Kct2 (Keratinocyte-associated transmembrane protein 2) in Mus musculus

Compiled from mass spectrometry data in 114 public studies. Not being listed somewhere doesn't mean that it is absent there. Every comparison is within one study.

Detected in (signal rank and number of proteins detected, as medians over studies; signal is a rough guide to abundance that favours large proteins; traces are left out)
* hepatoma cells	no. 1400 of 8600 (1 study)
* cerebrospinal fluid	no. 760 of 2200 (1 study)
* Hepa 1-6 cells	no. 2300 of 7800 (1 study)
* podocytes	no. 2400 of 7400 (1 study)
* MII oocytes	no. 2000 of 5200 (2 studies, 1700 to 2300)
* pulmonary artery smooth muscle cells	no. 1300 of 2200 (1 study)
* nucleus pulposus	no. 1900 of 4300 (1 study)
* spinal cord stem cell cultures	no. 2700 of 7700 (1 study)
* cortical cultures	no. 2000 of 4200 (1 study)
* late 1-cell embryo	no. 2300 of 5200 (2 studies, 1900 to 2700)
* embryonic fibroblasts	no. 2600 of 6500 (16 studies, middle half 2300 to 3500)
* Neuro-2a cells	no. 2800 of 7200 (2 studies, 2100 to 3500)
* MEF cells	no. 2300 of 5100 (1 study)
* cortical cultures (Mus musculus with Human alphaherpesvirus 1)	no. 2300 of 4100 (1 study)
* B16-F10 cells	no. 3100 of 7400 (1 study)
* muscle stem cells	no. 3000 of 6900 (1 study)
* mini-oocytes	no. 2800 of 6000 (1 study)
* calvarial osteoblasts	no. 2600 of 4800 (1 study)
* tenocytes	no. 3000 of 6200 (1 study)
* pancreatic cancer cells	no. 3200 of 7100 (1 study)
* granulosa cells	no. 2200 of 3200 (1 study)
* skeletal muscle	no. 3400 of 7500 (2 studies, 3100 to 3700)
* Ba/F3 cells	no. 3100 of 5700 (1 study)
* liver	no. 3800 of 8600 (5 studies, 1700 to 5000)
* lung adenocarcinoma cells	no. 3100 of 5500 (1 study)
* NIH-3T3 cells	no. 3000 of 4900 (3 studies, 2700 to 3800)
* kidney	no. 3800 of 7400 (3 studies, 3200 to 4800)
* heart	no. 3600 of 6600 (2 studies, 3000 to 4100)
* C2C12 cells	no. 3400 of 6100 (2 studies, 2600 to 4300)
* cardiac outflow tract	no. 3500 of 6200 (1 study)
* cortical neurons	no. 3700 of 6900 (3 studies, 3700 to 5800)
* hematopoietic progenitor cells	no. 3700 of 6600 (1 study)
* colon epithelial cells	no. 3500 of 5800 (2 studies, 3200 to 3800)
* large intestine	no. 3900 of 7300 (1 study)
* dorsal root ganglion	no. 4400 of 8800 (2 studies, 4300 to 4500)
* lung	no. 4100 of 7700 (6 studies, 3700 to 6100)
* retina	no. 4100 of 7700 (1 study)
* astrocytes	no. 3700 of 6100 (1 study)
* kidney tubules	no. 3800 of 6100 (2 studies, 3600 to 3900)
* spinal cord neural stem cells	no. 3600 of 5400 (1 study)
* pancreatic cancer organoids	no. 3500 of 5100 (1 study)
* colon	no. 4700 of 8800 (3 studies, 3700 to 4700)
* stomach	no. 4400 of 7700 (2 studies, 4100 to 4700)
* thoracic aorta	no. 4600 of 7900 (1 study)
* mast cells	no. 4200 of 6600 (1 study)
* ovary	no. 4600 of 7900 (1 study)
* sciatic nerve	no. 4400 of 7100 (2 studies, 4300 to 4500)
* BV-2 cells	no. 4700 of 8100 (1 study)
* testis	no. 5100 of 8900 (2 studies, 5000 to 5300)
* liver sinusoidal endothelial cells	no. 4400 of 6500 (1 study)
* brain	no. 4500 of 6700 (2 studies, 3900 to 5200)
* CD8+ T cells	no. 4900 of 7800 (2 studies, 4800 to 5100)
* Th2 cells	no. 4800 of 7200 (1 study)
* lung fibroblasts	no. 4900 of 7100 (1 study)
* spleen	no. 5600 of 8300 (2 studies, 5100 to 6100)
* IMG microglial cells	no. 5700 of 8100 (1 study)
* microglia	no. 5800 of 8300 (2 studies, 4900 to 6700)
* glomeruli	no. 6600 of 9700 (1 study)

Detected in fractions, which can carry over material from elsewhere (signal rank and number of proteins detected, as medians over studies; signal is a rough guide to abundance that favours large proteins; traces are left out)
* B16-F1 cells, extracellular vesicles	no. 180 of 1500 (1 study)
* B16-F1R2 cells, extracellular vesicles	no. 190 of 1500 (1 study)
* B16-F10 cells, extracellular vesicles	no. 210 of 1500 (1 study)
* E0771 LM2 cells, plasma membrane	no. 620 of 3300 (1 study)
* small intestinal epithelial cells, membranes	no. 1500 of 6400 (1 study)
* mesothelial cells, membranes	no. 1600 of 6000 (1 study)

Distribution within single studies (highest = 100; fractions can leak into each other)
* MII oocytes 100, late 1-cell embryo 84, late 2-cell embryo 40
* MII oocytes 100, late 1-cell embryo 89, late 2-cell embryo 43, 4-cell embryo 37, down to morula 13
* fractions of 4T1 cells: 2800 g pellet 100, motile vesicles 92, blebbisomes 76, small extracellular vesicles 71, down to large extracellular vesicles 35

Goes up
* LPS and IL-4 (24 h) vs naive [CD19+ B cells sorted from lymph nodes of adult C57BL/6 mice]: 2.6× (n=3)
* anti-IgM (40 h) vs naive [B cells purified from lymph nodes of adult C57BL/6 mice]: quantified only in IgM (n=3)
* anti-IgM + anti-CD40 (40 h) vs naive [B cells purified from lymph nodes of adult C57BL/6 mice]: quantified only in IgM + CD40 (n=3)
* anti-IgM + anti-CD40 + IL-4 (40 h) vs naive [B cells purified from lymph nodes of adult C57BL/6 mice]: quantified only in IgM + CD40 + IL-4 (n=3)
* anti-IgM + IL-4 (40 h) vs naive [B cells purified from lymph nodes of adult C57BL/6 mice]: quantified only in IgM + IL-4 (n=3)
* CD3/CD28 activation for 24 h vs non-stimulated, empty vector [primary CD4+ T cells from mice transduced with an empty vector]: 2.4× (n=4)
* CD3/CD28 activation for 48 h vs non-stimulated, empty vector [primary CD4+ T cells from mice transduced with an empty vector]: 3.4× (n=4)
* CD3/CD28 stimulation for 48 h vs not stimulated, Foxk1 knockout [CD8+ T cells from wild-type mice]: 2.9× (n=4)
* wild-type C. rodentium-attached cells (6 dpi) vs uninfected [EpCAM+ colonic epithelial cells sorted from distal colon of C57BL/6 mice]: 1.5× (n=3)
* CRM12 C. rodentium-attached cells (6 dpi) vs uninfected [EpCAM+ colonic epithelial cells sorted from distal colon of C57BL/6 mice]: 1.4× (n=3)
* 96 h vs 0 h [mouse embryonic stem cell-derived gastruloids]: quantified only in 96 h (n=3)
* 120 h vs 0 h [mouse embryonic stem cell-derived gastruloids]: quantified only in 120 h (n=3)
* 30% caloric restriction vs ad libitum feeding, both with vehicle [kidney of adult male C57Bl6 mice]: quantified only in restriction + vehicle (n=5)
* MARCH1 overexpression vs control vector [cell-surface proteins captured from mouse M1 myeloid leukemia cells]: 1.6× (n=5)
* osmotic stress (sucrose 450 mosm/L, 24 h) vs control medium, both mock transfected [mouse embryonic fibroblast (MEF) cells]: 2× (n=5)
* osmotic stress (sucrose 450 mosm/L, 24 h) vs control medium, both Bpgm knockdown [mouse embryonic fibroblast (MEF) cells]: 3× (n=5)
* 4F mini-oocytes (day 21) vs in vivo fully grown oocytes [oocyte-like cells (mini-oocytes) induced in culture from mouse embryonic stem cells vs fully grown oocytes collected from ovaries of mice]: 3.1× (n=3)
* 8F mini-oocytes (day 21) vs in vivo fully grown oocytes [oocyte-like cells (mini-oocytes) induced in culture from mouse embryonic stem cells vs fully grown oocytes collected from ovaries of mice]: 1.8× (n=3)
* bafilomycin A1 vs mock [MutuDC dendritic cell line from mouse]: 4.4× (n=3)
* 24 h 2D culture of primary hepatocytes vs whole liver [primary hepatocytes isolated from liver of adult male C57BL/6NTac mice and 2D-cultured vs liver of adult male C57BL/6NTac mice]: quantified only in Cultured 24 h (n=8)
* IFN-γ and LPS (24 h) vs untreated [mouse RAW264.7 macrophage cell line]: 2.6× (n=3, technical repeats)
* LPS vs untreated, in ROSA control knockout cells [RAW264.7-Dox-Cas9 mouse macrophage cells with Cas9 induced by doxycycline]: 1.6× (n=3)
* chronic hypoxia vs standard chow diet (normoxia) [right ventricle of adult mice]: 2.5× (n=4)
* spared nerve injury vs sham surgery, 14 days after [sciatic nerve of 4-week-old male mice]: 1.6× (n=6)
* early pachytene vs zygotene spermatocytes [sorted male germ cells from mouse testis]: 1.6× (n=3)
* fluvastatin pre-treatment vs none, both LPS + IL-4 in cholesterol-free medium [splenic B cells from adult C57BL/6J mice]: 1.7× (n=4)

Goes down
* 50 uM H2O2 for 12 h vs untreated [mouse 661W photoreceptor-derived cells]: 1.7× (n=3)
* 8-cell embryo vs 4-cell embryo [mouse oocytes and preimplantation embryos]: 2.2× (n=3)
* LPS plus dexamethasone vs LPS alone (24 h) [bone marrow-derived macrophages differentiated in vitro with M-CSF from C57BL/6J mice]: 1.7× (n=4)
* 4 weeks vs 1 week of age [brain of C57BL/6J mice]: quantified only in 1 week (n=9)
* Beng50 vs untreated, wild-type cells [cultured mouse cells with wild-type ZNG1]: quantified only in WT untreated (n=4)
* 200 nM halofuginone (5 h) vs untreated, in eIF2α A/A cells [mouse embryonic fibroblasts with non-phosphorylatable eIF2α (S51A, A/A)]: 1.4× (n=2)
* late 2-cell embryo vs late 1-cell embryo [mouse oocytes and preimplantation embryos]: 2× (n=3)
* postnatal day 1 vs embryonic day 15.5, wild type [whole lenses of postnatal day 1 C57BL/6J mice vs whole lenses of embryonic day 15.5 C57BL/6J mice]: 1.4× (n=3)
* 450 mOsm/l medium vs 350 mOsm/l control, both at 37 °C [quiescent primary lung fibroblasts from mice, grown to confluence in culture]: 1.3× (n=2)
* low arginine vs normal arginine medium, both with GCN2iB [mouse MBEC4 brain microvascular endothelial cells]: 2.2× (n=3)
* cycloheximide vs control [mouse NIH/3T3 fibroblasts]: 1.7× (n=4)
* 14-week-old vs 4-week-old females [sciatic nerve of C57BL/6J mice]: 2.1× (n=3)
* early diplotene vs late pachytene spermatocytes [sorted male germ cells from mouse testis]: quantified only in Late pachytene (n=3)
* 8 weeks vs 4 weeks of age [spleen of C57BL/6J mice]: 2.6× (n=10)

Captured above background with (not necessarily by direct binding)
* hydroxylamine-treated vs no-hydroxylamine control, LPS-stimulated cells [acyl-biotin exchange pull-downs from immortalized mouse bone marrow-derived macrophages]: quantified only in LPS HA+ (n=3)
* LysoTag (L+) lysosome IP vs control (L-) IP [lysosome immunoprecipitates from liver of adult mice]: 39× (n=3)

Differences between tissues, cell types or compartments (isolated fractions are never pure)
* MoVes vs large EVs [extracellular vesicles from mouse 4T1 breast cancer cells]: 2.2× higher (n=3)
* dorsal spinal cord vs dorsal root ganglia [Mus musculus]: 2.1× lower (n=6)

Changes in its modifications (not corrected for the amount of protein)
* S103 O-GalNAc glycosylation (Q8K201): Galnt3 knockout vs wild type [submandibular gland of six-month-old female mice]: 1.7× lower (n=2)
* S103 O-GalNAc glycosylation (Q8K201): Galnt3 knockout vs wild type [submandibular gland of six-month-old male mice]: 1.3× higher (n=2)
* S165 phosphorylation (Q8K201): chronic insulin vs untreated, both insulin-stimulated [mouse 3T3-L1 adipocytes differentiated in culture]: 2.1× higher (n=4)
* S177 phosphorylation (Q8K201): BVD-523 vs no inhibitor, Erk1 R84S, day 3 [mouse NIH3T3 cell clones stably expressing human Erk1]: 4.3× lower (n=3)
* T149 O-GalNAc glycosylation (Q8K201): Galnt3 knockout vs wild type [submandibular gland of six-month-old male mice]: 3.4× lower (n=2)
* T150 O-GalNAc glycosylation (Q8K201): Galnt3 knockout vs wild type [submandibular gland of six-month-old female mice]: 9× lower (n=2)
* T150 O-GalNAc glycosylation (Q8K201): Galnt3 knockout vs wild type [submandibular gland of six-month-old male mice]: 6.7× lower (n=2)
* T70 O-GalNAc glycosylation (Q8K201): Galnt3 knockout vs wild type [submandibular gland of six-month-old male mice]: 1.4× higher (n=2)
* Y237 phosphorylation (Q8K201): full-length Fgfr2 overexpression vs GFP [mouse NMuMG mammary epithelial cells stably expressing the indicated construct]: quantified only in Fgfr2-FL (n=4)
* Y257 phosphorylation (Q8K201): full-length Fgfr2 overexpression vs GFP [mouse NMuMG mammary epithelial cells stably expressing the indicated construct]: quantified only in Fgfr2-FL (n=4)
* Y257 phosphorylation (Q8K201): Fgfr2 lacking exon 18 overexpression vs GFP [mouse NMuMG mammary epithelial cells stably expressing the indicated construct]: quantified only in Fgfr2-dE18 (n=4)